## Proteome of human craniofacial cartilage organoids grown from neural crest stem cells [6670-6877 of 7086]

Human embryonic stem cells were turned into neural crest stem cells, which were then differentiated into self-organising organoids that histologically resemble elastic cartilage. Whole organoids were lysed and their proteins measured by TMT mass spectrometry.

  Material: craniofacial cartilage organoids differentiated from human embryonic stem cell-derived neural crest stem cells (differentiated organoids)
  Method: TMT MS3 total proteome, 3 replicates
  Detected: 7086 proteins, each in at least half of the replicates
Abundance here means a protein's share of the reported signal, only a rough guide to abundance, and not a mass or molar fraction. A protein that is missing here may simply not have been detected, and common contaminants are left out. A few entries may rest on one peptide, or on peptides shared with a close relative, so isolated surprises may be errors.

| Rank | Gene | Protein | Share (ppm) | Found in |
| --- | --- | --- | --- | --- |
| 6670 | FBXO5 | F-box only protein 5 | 3.7 | 3/3 |
| 6671 | TMEM237 | Transmembrane protein 237 | 3.7 | 3/3 |
| 6672 | FBH1 | F-box DNA helicase 1 | 3.7 | 3/3 |
| 6673 | FIZ1 | Flt3-interacting zinc finger protein 1 | 3.7 | 3/3 |
| 6674 | TEDC2 | Tubulin epsilon and delta complex protein 2 | 3.7 | 3/3 |
| 6675 | NLRC5 | Protein NLRC5 | 3.7 | 3/3 |
| 6676 | DYNC2I2 | Cytoplasmic dynein 2 intermediate chain 2 | 3.7 | 3/3 |
| 6677 | NUDT22 | Uridine diphosphate glucose pyrophosphatase NUDT22 | 3.7 | 3/3 |
| 6678 | SLC8A1 | Sodium/calcium exchanger 1 | 3.7 | 3/3 |
| 6679 | MCUB | Calcium uniporter regulatory subunit MCUb, mitochondrial | 3.6 | 3/3 |
| 6680 | HIF1A | Hypoxia-inducible factor 1-alpha | 3.6 | 3/3 |
| 6681 | RFX7 | DNA-binding protein RFX7 | 3.6 | 3/3 |
| 6682 | RHOBTB3 | Rho-related BTB domain-containing protein 3 | 3.6 | 3/3 |
| 6683 | PRRX1 | Paired mesoderm homeobox protein 1 | 3.6 | 3/3 |
| 6684 | IMMP2L | Mitochondrial inner membrane protease subunit 2 | 3.6 | 3/3 |
| 6685 | SCOC | Short coiled-coil protein | 3.6 | 3/3 |
| 6686 | MID2 | Probable E3 ubiquitin-protein ligase MID2 | 3.6 | 3/3 |
| 6687 | SEC61G | Protein transport protein Sec61 subunit gamma | 3.6 | 3/3 |
| 6688 | FANCL | E3 ubiquitin-protein ligase FANCL | 3.6 | 3/3 |
| 6689 | AP4B1 | AP-4 complex subunit beta-1 | 3.6 | 3/3 |
| 6690 | UGCG | Ceramide glucosyltransferase | 3.6 | 3/3 |
| 6691 | FUNDC1 | FUN14 domain-containing protein 1 | 3.6 | 3/3 |
| 6692 | ZC3H6 | Zinc finger CCCH domain-containing protein 6 | 3.5 | 3/3 |
| 6693 | LAMC2 | Laminin subunit gamma-2 | 3.5 | 3/3 |
| 6694 | ING2 | Inhibitor of growth protein 2 | 3.5 | 3/3 |
| 6695 | TLCD4 | TLC domain-containing protein 4 | 3.5 | 3/3 |
| 6696 | KIAA1549 | UPF0606 protein KIAA1549 | 3.5 | 3/3 |
| 6697 | THUMPD2 | U6 snRNA (guanine-N(2))-methyltransferase THUMPD2 | 3.5 | 3/3 |
| 6698 | FASTKD1 | FAST kinase domain-containing protein 1, mitochondrial | 3.5 | 3/3 |
| 6699 | ASB6 | Ankyrin repeat and SOCS box protein 6 | 3.5 | 3/3 |
| 6700 | CELSR3 | Cadherin EGF LAG seven-pass G-type receptor 3 | 3.5 | 3/3 |
| 6701 | CHST7 | Carbohydrate sulfotransferase 7 | 3.4 | 3/3 |
| 6702 | ZNF761 | Zinc finger protein 761 | 3.4 | 3/3 |
| 6703 | OTC | Ornithine transcarbamylase, mitochondrial | 3.4 | 3/3 |
| 6704 | BRF2 | Transcription factor IIIB 50 kDa subunit | 3.4 | 3/3 |
| 6705 | AFF1 | AF4/FMR2 family member 1 | 3.4 | 3/3 |
| 6706 | PLBD1 | Phospholipase B-like 1 | 3.4 | 3/3 |
| 6707 | LRFN4 | Leucine-rich repeat and fibronectin type-III domain-containing protein 4 | 3.4 | 3/3 |
| 6708 | ZDHHC14 | Palmitoyltransferase ZDHHC14 | 3.4 | 3/3 |
| 6709 | PHYHD1 | Phytanoyl-CoA dioxygenase domain-containing protein 1 | 3.4 | 3/3 |
| 6710 | HK3 | Hexokinase-3 | 3.4 | 3/3 |
| 6711 | CNNM1 | Metal transporter CNNM1 | 3.4 | 3/3 |
| 6712 | TBC1D20 | TBC1 domain family member 20 | 3.3 | 3/3 |
| 6713 | ZNF431 | Zinc finger protein 431 | 3.3 | 3/3 |
| 6714 | ANKS3 | Ankyrin repeat and SAM domain-containing protein 3 | 3.3 | 3/3 |
| 6715 | CENPO | Centromere protein O | 3.3 | 3/3 |
| 6716 | CSGALNACT1 | Chondroitin sulfate N-acetylgalactosaminyltransferase 1 | 3.3 | 3/3 |
| 6717 | ASXL2 | Putative Polycomb group protein ASXL2 | 3.3 | 3/3 |
| 6718 | TMEM104 | Transmembrane protein 104 | 3.3 | 3/3 |
| 6719 | TMCC3 | Transmembrane and coiled-coil domain protein 3 | 3.3 | 3/3 |
| 6720 | VMA21 | Vacuolar ATPase assembly integral membrane protein VMA21 | 3.3 | 3/3 |
| 6721 | PREX2 | Phosphatidylinositol 3,4,5-trisphosphate-dependent Rac exchanger 2 protein | 3.3 | 3/3 |
| 6722 | ZDHHC3 | Palmitoyltransferase ZDHHC3 | 3.3 | 3/3 |
| 6723 | HOXC10 | Homeobox protein Hox-C10 | 3.2 | 3/3 |
| 6724 | ZNF394 | Zinc finger protein 394 | 3.2 | 3/3 |
| 6725 | SHQ1 | Protein SHQ1 homolog | 3.2 | 3/3 |
| 6726 | E2F6 | Transcription factor E2F6 | 3.2 | 3/3 |
| 6727 | CYSTM1 | Cysteine-rich and transmembrane domain-containing protein 1 | 3.2 | 3/3 |
| 6728 | NSMAF | Protein FAN | 3.2 | 3/3 |
| 6729 | MPLKIP | M-phase-specific PLK1-interacting protein | 3.2 | 3/3 |
| 6730 | PRICKLE2 | Prickle-like protein 2 | 3.2 | 3/3 |
| 6731 | IFTAP | Intraflagellar transport-associated protein | 3.2 | 3/3 |
| 6732 | PARP10 | Protein mono-ADP-ribosyltransferase PARP10 | 3.2 | 3/3 |
| 6733 | PMFBP1 | Polyamine-modulated factor 1-binding protein 1 | 3.2 | 3/3 |
| 6734 | TSPAN13 | Tetraspanin-13 | 3.2 | 3/3 |
| 6735 | MPPE1 | Metallophosphoesterase 1 | 3.2 | 3/3 |
| 6736 | SLC38A7 | Sodium-coupled neutral amino acid transporter 7 | 3.2 | 3/3 |
| 6737 | JUN | Transcription factor Jun | 3.2 | 3/3 |
| 6738 | RARG | Retinoic acid receptor gamma | 3.2 | 3/3 |
| 6739 | TCEAL2 | Transcription elongation factor A protein-like 2 | 3.2 | 3/3 |
| 6740 | TRIM44 | Tripartite motif-containing protein 44 | 3.2 | 3/3 |
| 6741 | EMC6 | ER membrane protein complex subunit 6 | 3.2 | 3/3 |
| 6742 | MEGF6 | Multiple epidermal growth factor-like domains protein 6 | 3.1 | 3/3 |
| 6743 | NFATC2 | Nuclear factor of activated T-cells, cytoplasmic 2 | 3.1 | 3/3 |
| 6744 | TTC39B | Tetratricopeptide repeat protein 39B | 3.1 | 3/3 |
| 6745 | KLHL18 | Kelch-like protein 18 | 3.1 | 3/3 |
| 6746 | ZC3H3 | Zinc finger CCCH domain-containing protein 3 | 3.1 | 3/3 |
| 6747 | RECQL4 | ATP-dependent DNA helicase Q4 | 3.1 | 3/3 |
| 6748 | OIP5 | Protein Mis18-beta | 3.1 | 3/3 |
| 6749 | RFLNA | Refilin-A | 3.1 | 3/3 |
| 6750 | KALRN | Kalirin | 3.1 | 3/3 |
| 6751 | ELK1 | ETS domain-containing protein Elk-1 | 3.1 | 3/3 |
| 6752 | NACC2 | Nucleus accumbens-associated protein 2 | 3.1 | 3/3 |
| 6753 | PCDH11X | Protocadherin-11 X-linked | 3.1 | 3/3 |
| 6754 | HDAC9 | Histone deacetylase 9 | 3 | 3/3 |
| 6755 | SLC35A5 | UDP-sugar transporter protein SLC35A5 | 3 | 3/3 |
| 6756 | ZNF317 | Zinc finger protein 317 | 3 | 3/3 |
| 6757 | TIGD1 | Tigger transposable element-derived protein 1 | 3 | 3/3 |
| 6758 | RBM18 | Probable RNA-binding protein 18 | 3 | 3/3 |
| 6759 | ATP23 | Mitochondrial inner membrane protease ATP23 homolog | 3 | 3/3 |
| 6760 | MIER3 | Mesoderm induction early response protein 3 | 3 | 3/3 |
| 6761 | KMT5A | N-lysine methyltransferase KMT5A | 3 | 3/3 |
| 6762 | NAALAD2 | N-acetylated-alpha-linked acidic dipeptidase 2 | 3 | 3/3 |
| 6763 | MAPK8IP1 | C-Jun-amino-terminal kinase-interacting protein 1 | 3 | 3/3 |
| 6764 | CDC42EP3 | Cdc42 effector protein 3 | 2.9 | 3/3 |
| 6765 | ADAT2 | tRNA-specific adenosine deaminase 2 | 2.9 | 3/3 |
| 6766 | GARRE1 | Granule associated Rac and RHOG effector protein 1 | 2.9 | 3/3 |
| 6767 | INTS6L | Integrator complex subunit 6-like | 2.9 | 3/3 |
| 6768 | RUNX1T1 | Protein CBFA2T1 | 2.9 | 3/3 |
| 6769 | TIRAP | Toll/interleukin-1 receptor domain-containing adapter protein | 2.9 | 3/3 |
| 6770 | POC1B | POC1 centriolar protein homolog B | 2.9 | 3/3 |
| 6771 | MAPKAPK5 | MAP kinase-activated protein kinase 5 | 2.9 | 3/3 |
| 6772 | MPHOSPH9 | M-phase phosphoprotein 9 | 2.8 | 3/3 |
| 6773 | BACE1 | Beta-secretase 1 | 2.8 | 3/3 |
| 6774 | MTHFD2L | Bifunctional methylenetetrahydrofolate dehydrogenase/cyclohydrolase 2, mitochondrial | 2.8 | 3/3 |
| 6775 | P2RX7 | P2X purinoceptor 7 | 2.8 | 3/3 |
| 6776 | XRCC2 | DNA repair protein XRCC2 | 2.8 | 3/3 |
| 6777 | FEM1B | Protein fem-1 homolog B | 2.8 | 3/3 |
| 6778 | RNF168 | E3 ubiquitin-protein ligase RNF168 | 2.8 | 3/3 |
| 6779 | FERRY3 | Ferry endosomal RAB5 effector complex subunit 3 | 2.8 | 3/3 |
| 6780 | VPS9D1 | VPS9 domain-containing protein 1 | 2.8 | 3/3 |
| 6781 | CALHM5 | Calcium homeostasis modulator protein 5 | 2.8 | 3/3 |
| 6782 | PTRH1 | Peptidyl-tRNA hydrolase | 2.7 | 3/3 |
| 6783 | PET117 | Protein PET117 homolog, mitochondrial | 2.7 | 3/3 |
| 6784 | PTPN21 | Tyrosine-protein phosphatase non-receptor type 21 | 2.7 | 3/3 |
| 6785 | ASB3 | Ankyrin repeat and SOCS box protein 3 | 2.7 | 3/3 |
| 6786 | LSM11 | U7 snRNA-associated Sm-like protein LSm11 | 2.7 | 3/3 |
| 6787 | TSTD2 | Thiosulfate sulfurtransferase/rhodanese-like domain-containing protein 2 | 2.7 | 3/3 |
| 6788 | ACD | Adrenocortical dysplasia protein homolog | 2.7 | 3/3 |
| 6789 | PEX11A | Peroxisomal membrane protein 11A | 2.7 | 3/3 |
| 6790 | URM1 | Ubiquitin-related modifier 1 | 2.7 | 3/3 |
| 6791 | LRFN1 | Leucine-rich repeat and fibronectin type III domain-containing protein 1 | 2.7 | 3/3 |
| 6792 | SLC19A2 | Thiamine transporter 1 | 2.6 | 3/3 |
| 6793 | ERICH1 | Glutamate-rich protein 1 | 2.6 | 3/3 |
| 6794 | CCDC28A | Coiled-coil domain-containing protein 28A | 2.6 | 3/3 |
| 6795 | IFT57 | Intraflagellar transport protein 57 homolog | 2.6 | 3/3 |
| 6796 | COL4A6 | Collagen alpha-6(IV) chain | 2.6 | 3/3 |
| 6797 | MKNK2 | MAP kinase-interacting serine/threonine-protein kinase 2 | 2.6 | 3/3 |
| 6798 | CLK2 | Dual specificity protein kinase CLK2 | 2.5 | 3/3 |
| 6799 | RHBDD1 | Rhomboid-related protein 4 | 2.5 | 3/3 |
| 6800 | RAB40C | Ras-related protein Rab-40C | 2.5 | 3/3 |
| 6801 | TRAPPC6A | Trafficking protein particle complex subunit 6A | 2.5 | 3/3 |
| 6802 | PIWIL2 | Piwi-like protein 2 | 2.5 | 3/3 |
| 6803 | AXIN1 | Axin-1 | 2.5 | 3/3 |
| 6804 | PPP1R16A | Protein phosphatase 1 regulatory subunit 16A | 2.5 | 3/3 |
| 6805 | UNC93B1 | Protein unc-93 homolog B1 | 2.5 | 3/3 |
| 6806 | ZNF616 | Zinc finger protein 616 | 2.5 | 3/3 |
| 6807 | CDKN1A | Cyclin-dependent kinase inhibitor 1 | 2.5 | 3/3 |
| 6808 | PDSS1 | All trans-polyprenyl-diphosphate synthase PDSS1 | 2.5 | 3/3 |
| 6809 | SYT11 | Synaptotagmin-11 | 2.5 | 3/3 |
| 6810 | GON4L | GON-4-like protein | 2.5 | 3/3 |
| 6811 | C16orf86 | Uncharacterized protein C16orf86 | 2.5 | 3/3 |
| 6812 | PDE3B | cGMP-inhibited 3',5'-cyclic phosphodiesterase 3B | 2.5 | 3/3 |
| 6813 | PHF12 | PHD finger protein 12 | 2.5 | 3/3 |
| 6814 | LBH | Protein LBH | 2.4 | 3/3 |
| 6815 | EFCAB7 | EF-hand calcium-binding domain-containing protein 7 | 2.4 | 3/3 |
| 6816 | ID2 | DNA-binding protein inhibitor ID-2 | 2.4 | 3/3 |
| 6817 | DGCR2 | Integral membrane protein DGCR2/IDD | 2.4 | 3/3 |
| 6818 | SKIL | Ski-like protein | 2.4 | 3/3 |
| 6819 | BRPF3 | Bromodomain and PHD finger-containing protein 3 | 2.4 | 3/3 |
| 6820 | SENP5 | Sentrin-specific protease 5 | 2.4 | 3/3 |
| 6821 | PALB2 | Partner and localizer of BRCA2 | 2.4 | 3/3 |
| 6822 | TUSC2 | Tumor suppressor candidate 2 | 2.4 | 3/3 |
| 6823 | FAM135A | Protein FAM135A | 2.3 | 3/3 |
| 6824 | HELZ2 | 3'-5' exoribonuclease HELZ2 | 2.3 | 3/3 |
| 6825 | MPP3 | MAGUK p55 subfamily member 3 | 2.3 | 2/3 |
| 6826 | FAM89A | Protein FAM89A | 2.3 | 3/3 |
| 6827 | SOX12 | Transcription factor SOX-12 | 2.3 | 3/3 |
| 6828 | PLSCR4 | Phospholipid scramblase 4 | 2.3 | 3/3 |
| 6829 | MFSD8 | Major facilitator superfamily domain-containing protein 8 | 2.3 | 3/3 |
| 6830 | SETD9 | SET domain-containing protein 9 | 2.3 | 3/3 |
| 6831 | CHCHD5 | Coiled-coil-helix-coiled-coil-helix domain-containing protein 5 | 2.2 | 3/3 |
| 6832 | KCTD2 | BTB/POZ domain-containing protein KCTD2 | 2.2 | 3/3 |
| 6833 | NSG1 | Neuronal vesicle trafficking-associated protein 1 | 2.2 | 3/3 |
| 6834 | USP31 | Ubiquitin carboxyl-terminal hydrolase 31 | 2.2 | 3/3 |
| 6835 | WHR1 | Winged helix repair factor 1 | 2.2 | 3/3 |
| 6836 | ZSWIM9 | Uncharacterized protein ZSWIM9 | 2.2 | 3/3 |
| 6837 | TMEM200A | Transmembrane protein 200A | 2.2 | 3/3 |
| 6838 | ACOX2 | Peroxisomal acyl-coenzyme A oxidase 2 | 2.2 | 3/3 |
| 6839 | PTP4A3 | Protein tyrosine phosphatase type IVA 3 | 2.2 | 3/3 |
| 6840 | ALKAL2 | ALK and LTK ligand 2 | 2.2 | 3/3 |
| 6841 | MYBL2 | Myb-related protein B | 2.1 | 3/3 |
| 6842 | ZNF606 | Zinc finger protein 606 | 2.1 | 3/3 |
| 6843 | LRRC8B | Volume-regulated anion channel subunit LRRC8B | 2.1 | 3/3 |
| 6844 | ZXDC | Zinc finger protein ZXDC | 2.1 | 3/3 |
| 6845 | MCM9 | DNA helicase MCM9 | 2.1 | 3/3 |
| 6846 | PRR14 | Proline-rich protein 14 | 2.1 | 3/3 |
| 6847 | DVL1 | Segment polarity protein dishevelled homolog DVL-1 | 2.1 | 3/3 |
| 6848 | BCLAF3 | BCLAF1 and THRAP3 family member 3 | 2.1 | 3/3 |
| 6849 | DUSP28 | Dual specificity phosphatase 28 | 2.1 | 2/3 |
| 6850 | DLGAP1 | Disks large-associated protein 1 | 2.1 | 2/3 |
| 6851 | POLH | DNA polymerase eta | 2.1 | 3/3 |
| 6852 | YJU2B | Probable splicing factor YJU2B | 2 | 3/3 |
| 6853 | P0DOX5 | Immunoglobulin gamma-1 heavy chain | 2 | 3/3 |
| 6854 | NIPA1 | Magnesium transporter NIPA1 | 2 | 3/3 |
| 6855 | PROCR | Endothelial protein C receptor | 2 | 3/3 |
| 6856 | TENT2 | Poly(A) RNA polymerase GLD2 | 2 | 3/3 |
| 6857 | KDELR1 | ER lumen protein-retaining receptor 1 | 2 | 3/3 |
| 6858 | FBXO9 | F-box only protein 9 | 2 | 3/3 |
| 6859 | PRADC1 | Protease-associated domain-containing protein 1 | 2 | 3/3 |
| 6860 | RAB11A | Ras-related protein Rab-11A | 2 | 3/3 |
| 6861 | SCAND1 | SCAN domain-containing protein 1 | 2 | 3/3 |
| 6862 | DTWD1 | tRNA-uridine aminocarboxypropyltransferase 1 | 2 | 3/3 |
| 6863 | NPHP3 | Nephrocystin-3 | 1.9 | 2/3 |
| 6864 | BNIP2 | BCL2/adenovirus E1B 19 kDa protein-interacting protein 2 | 1.9 | 3/3 |
| 6865 | MAGI2 | Membrane-associated guanylate kinase, WW and PDZ domain-containing protein 2 | 1.9 | 3/3 |
| 6866 | CRAMP1 | Protein cramped-like | 1.9 | 3/3 |
| 6867 | R3HDM2 | R3H domain-containing protein 2 | 1.9 | 3/3 |
| 6868 | ZFP90 | Zinc finger protein 90 homolog | 1.9 | 3/3 |
| 6869 | FBXL16 | F-box/LRR-repeat protein 16 | 1.9 | 3/3 |
| 6870 | TMEM179B | Transmembrane protein 179B | 1.9 | 3/3 |
| 6871 | B4GALT3 | Beta-1,4-galactosyltransferase 3 | 1.9 | 3/3 |
| 6872 | CDC42EP2 | Cdc42 effector protein 2 | 1.9 | 3/3 |
| 6873 | IRX4 | Iroquois-class homeodomain protein IRX-4 | 1.9 | 3/3 |
| 6874 | KCTD20 | BTB/POZ domain-containing protein KCTD20 | 1.9 | 3/3 |
| 6875 | EPS8L1 | Epidermal growth factor receptor kinase substrate 8-like protein 1 | 1.9 | 3/3 |
| 6876 | TLCD3B | Ceramide synthase | 1.8 | 3/3 |
| 6877 | F2R | Proteinase-activated receptor 1 | 1.8 | 3/3 |